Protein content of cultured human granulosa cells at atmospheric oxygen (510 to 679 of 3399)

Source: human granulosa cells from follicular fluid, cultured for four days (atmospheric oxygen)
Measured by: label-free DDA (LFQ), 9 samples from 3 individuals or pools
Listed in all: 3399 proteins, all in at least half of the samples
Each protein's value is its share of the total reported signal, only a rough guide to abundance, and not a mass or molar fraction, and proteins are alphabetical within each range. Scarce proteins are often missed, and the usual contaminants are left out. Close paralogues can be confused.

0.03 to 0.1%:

| gene name | protein |
| --- | --- |
| ACAA1 | 3-ketoacyl-CoA thiolase, peroxisomal |
| ACAT1 | Acetyl-CoA acetyltransferase, mitochondrial |
| ACTN1 | Alpha-actinin-1 |
| ACTR1A | Alpha-centractin |
| ACTR3 | Actin-related protein 3 |
| AGK | Acylglycerol kinase, mitochondrial |
| AHCY | Adenosylhomocysteinase |
| AKR1B1 | Aldo-keto reductase family 1 member B1 |
| ALDH18A1 | Delta-1-pyrroline-5-carboxylate synthase |
| ALDH2 | Aldehyde dehydrogenase, mitochondrial |
| ALPL | Alkaline phosphatase, tissue-nonspecific isozyme |
| AOC3 | Amine oxidase [copper-containing] 3 |
| AP1M1 | AP-1 complex subunit mu-1 |
| ARL6IP5 | PRA1 family protein 3 |
| ARPC1B | Actin-related protein 2/3 complex subunit 1B |
| ARPC2 | Actin-related protein 2/3 complex subunit 2 |
| ARPC3 | Actin-related protein 2/3 complex subunit 3 |
| ATIC | Bifunctional purine biosynthesis protein ATIC |
| ATP5F1C | ATP synthase F(1) complex subunit gamma, mitochondrial |
| ATP5ME | ATP synthase F(0) complex subunit e, mitochondrial |
| ATP5MK | ATP synthase F(0) complex subunit k, mitochondrial |
| BASP1 | Brain acid soluble protein 1 |
| CAND1 | Cullin-associated NEDD8-dissociated protein 1 |
| CBR1 | Carbonyl reductase [NADPH] 1 |
| CCDC6 | Coiled-coil domain-containing protein 6 |
| CHCHD3 | MICOS complex subunit MIC19 |
| CNDP2 | Cytosolic non-specific dipeptidase |
| CNPY2 | Protein canopy homolog 2 |
| COMT | Catechol O-methyltransferase |
| COPA | Coatomer subunit alpha |
| COPB1 | Coatomer subunit beta |
| CSE1L | Exportin-2 |
| CTNNB1 | Catenin beta-1 |
| CTSL | Procathepsin L |
| CYC1 | Cytochrome c1, heme protein, mitochondrial |
| CYP51A1 | Lanosterol 14-alpha demethylase |
| DCTN2 | Dynactin subunit 2 |
| DDAH2 | Putative hydrolase DDAH2 |
| DIABLO | Diablo IAP-binding mitochondrial protein |
| DNAJB11 | DnaJ homolog subfamily B member 11 |
| DNAJC5 | DnaJ homolog subfamily C member 5 |
| DSTN | Destrin |
| DYNC1H1 | Cytoplasmic dynein 1 heavy chain 1 |
| EBP | 3-beta-hydroxysteroid-Delta(8),Delta(7)-isomerase |
| ECE1 | Endothelin-converting enzyme 1 |
| EIF1/EIF1B | Eukaryotic translation initiation factor 1 |
| EIF3A | Eukaryotic translation initiation factor 3 subunit A |
| EIF3F | Eukaryotic translation initiation factor 3 subunit F |
| EIF3M | Eukaryotic translation initiation factor 3 subunit M |
| EPDR1 | Mammalian ependymin-related protein 1 |
| ERO1A | ERO1-like protein alpha |
| ESYT1 | Extended synaptotagmin-1 |
| FADS2 | Acyl-CoA 6-desaturase |
| FAU | Ubiquitin-like FUBI-ribosomal protein eS30 fusion protein |
| FKBP1A | Peptidyl-prolyl cis-trans isomerase FKBP1A |
| FKBP3 | Peptidyl-prolyl cis-trans isomerase FKBP3 |
| G3BP2 | Ras GTPase-activating protein-binding protein 2 |
| GBE1 | 1,4-alpha-glucan-branching enzyme |
| GLUD1/GLUD2 | Glutamate dehydrogenase 1, mitochondrial |
| GNAI2 | Guanine nucleotide-binding protein G(i) subunit alpha-2 |
| GRAMD1B | Protein Aster-B |
| GYS1 | Glycogen [starch] synthase, muscle |
| HADH | Hydroxyacyl-coenzyme A dehydrogenase, mitochondrial |
| HEXB | Beta-hexosaminidase subunit beta |
| HIBCH | 3-hydroxyisobutyryl-CoA hydrolase, mitochondrial |
| HINT2 | Adenosine 5'-monophosphoramidase HINT2 |
| HLA-C | HLA class I histocompatibility antigen, C alpha chain |
| HP1BP3 | Heterochromatin protein 1-binding protein 3 |
| HUWE1 | E3 ubiquitin-protein ligase HUWE1 |
| IDH3A | Isocitrate dehydrogenase [NAD] subunit alpha, mitochondrial |
| ILF2 | Interleukin enhancer-binding factor 2 |
| IPO5 | Importin-5 |
| KIFBP | KIF-binding protein |
| KPNA1 | Importin subunit alpha-5 |
| LMNB1 | Lamin-B1 |
| LTA4H | Leukotriene A-4 hydrolase |
| MARCKS | Myristoylated alanine-rich C-kinase substrate |
| MOGS | Mannosyl-oligosaccharide glucosidase |
| MRPL12 | Large ribosomal subunit protein bL12m |
| MSMO1 | Methylsterol monooxygenase 1 |
| MSN | Moesin |
| MTDH | Protein LYRIC |
| MTHFD1 | C-1-tetrahydrofolate synthase, cytoplasmic |
| MVP | Major vault protein |
| MYDGF | Myeloid-derived growth factor |
| NACA | Nascent polypeptide-associated complex subunit alpha |
| NARS1 | Asparagine--tRNA ligase, cytoplasmic |
| NDUFS1 | NADH-ubiquinone oxidoreductase 75 kDa subunit, mitochondrial |
| NIPSNAP3A | Protein NipSnap homolog 3A |
| NNT | NAD(P) transhydrogenase, mitochondrial |
| NOMO3/NOMO2 | BOS complex subunit NOMO3 |
| NPEPPS | Puromycin-sensitive aminopeptidase |
| NUTF2 | Nuclear transport factor 2 |
| P3H2 | Prolyl 3-hydroxylase 2 |
| P4HA2 | Prolyl 4-hydroxylase subunit alpha-2 |
| PCBP2 | Poly(rC)-binding protein 2 |
| PDHA1 | Pyruvate dehydrogenase E1 component subunit alpha, somatic form, mitochondrial |
| PDLIM5 | PDZ and LIM domain protein 5 |
| PFKM | ATP-dependent 6-phosphofructokinase, muscle type |
| PGM2 | Phosphopentomutase |
| PMPCA | Mitochondrial-processing peptidase subunit alpha |
| PPA2 | Inorganic pyrophosphatase 2, mitochondrial |
| PRKCA | Protein kinase C alpha type |
| PRXL2A | Peroxiredoxin-like 2A |
| PSMB1 | Proteasome subunit beta type-1 |
| PSMC6 | 26S proteasome regulatory subunit 10B |
| PSME1 | Proteasome activator complex subunit 1 |
| PTGES | Prostaglandin E synthase |
| RAB5C | Ras-related protein Rab-5C |
| RAC1/RAC3 | Ras-related C3 botulinum toxin substrate 1 |
| RANBP1 | Ran-specific GTPase-activating protein |
| RARS1 | Arginine--tRNA ligase, cytoplasmic |
| RBMX | RNA-binding motif protein, X chromosome |
| RCN2 | Reticulocalbin-2 |
| RMDN2 | Regulator of microtubule dynamics protein 2 |
| RPL14 | Large ribosomal subunit protein eL14 |
| RPL21 | Large ribosomal subunit protein eL21 |
| RPL29 | Large ribosomal subunit protein eL29 |
| RPL32 | Large ribosomal subunit protein eL32 |
| RPL34 | Large ribosomal subunit protein eL34 |
| RPS17 | Small ribosomal subunit protein eS17 |
| RPS27 | Small ribosomal subunit protein eS27 |
| RRBP1 | Ribosome-binding protein 1 |
| SAR1A | Small COPII coat GTPase SAR1A |
| SARS2 | Serine--tRNA ligase, mitochondrial |
| SCARB2 | Lysosome membrane protein 2 |
| SCD | Stearoyl-CoA desaturase |
| SDF4 | 45 kDa calcium-binding protein |
| SEC13 | Protein SEC13 homolog |
| SEC23A | Protein transport protein Sec23A |
| SEPTIN2 | Septin-2 |
| SEPTIN7 | Septin-7 |
| SERPINB1 | Leukocyte elastase inhibitor |
| SGSH | N-sulphoglucosamine sulphohydrolase |
| SHMT2 | Serine hydroxymethyltransferase, mitochondrial |
| SLC16A3 | Monocarboxylate transporter 4 |
| SLC25A1 | Tricarboxylate transport protein, mitochondrial |
| SLC25A15 | Mitochondrial ornithine transporter 1 |
| SLC26A2 | Sulfate transporter |
| SLIRP | SRA stem-loop-interacting RNA-binding protein, mitochondrial |
| SORBS2 | Sorbin and SH3 domain-containing protein 2 |
| SRP14 | Signal recognition particle 14 kDa protein |
| SRP72 | Signal recognition particle subunit SRP72 |
| SRSF6 | Serine/arginine-rich splicing factor 6 |
| SRSF7 | Serine/arginine-rich splicing factor 7 |
| STMN1 | Stathmin |
| STOM | Stomatin |
| STOML2 | Stomatin-like protein 2, mitochondrial |
| STT3A | Dolichyl-diphosphooligosaccharide--protein glycosyltransferase subunit STT3A |
| SUB1 | Activated RNA polymerase II transcriptional coactivator p15 |
| SUCLG1 | Succinate--CoA ligase [ADP/GDP-forming] subunit alpha, mitochondrial |
| SUMO2/SUMO4/SUMO3 | Small ubiquitin-related modifier 2 |
| TAPBP | Tapasin |
| TIMM44 | Mitochondrial import inner membrane translocase subunit TIM44 |
| TMED2 | Transmembrane emp24 domain-containing protein 2 |
| TMED4 | Transmembrane emp24 domain-containing protein 4 |
| TMED7 | Transmembrane emp24 domain-containing protein 7 |
| TMX1 | Thioredoxin-related transmembrane protein 1 |
| TPM2 | Tropomyosin beta chain |
| TRAP1 | Heat shock protein 75 kDa, mitochondrial |
| TRIM23 | E3 ubiquitin-protein ligase TRIM23 |
| TSNAX | Translin-associated protein X |
| U2AF2 | Splicing factor U2AF 65 kDa subunit |
| UBE2L3/UBE2L5 | Ubiquitin-conjugating enzyme E2 L3 |
| UBE2V1 | Ubiquitin-conjugating enzyme E2 variant 1 |
| UFM1 | Ubiquitin-fold modifier 1 |
| UGGT1 | UDP-glucose:glycoprotein glucosyltransferase 1 |
| UQCRB | Cytochrome b-c1 complex subunit 7 |
| UQCRFS1/UQCRFS1P1 | Cytochrome b-c1 complex subunit Rieske, mitochondrial |
| WARS1 | Tryptophan--tRNA ligase, cytoplasmic |